Ppia Peptidyl-prolyl cis-trans isomerase in Cavia porcellus [H0VXN4]

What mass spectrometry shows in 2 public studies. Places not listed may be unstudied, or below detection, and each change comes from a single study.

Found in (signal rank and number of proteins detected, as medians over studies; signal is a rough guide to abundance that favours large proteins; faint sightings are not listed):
- choroid [rank 69 of 6700 (1 study)]
- retina [rank 74 of 6600 (1 study)]
- cochlea [rank 52 of 1300 (1 study)]
- sclera [rank 130 of 6100 (1 study)]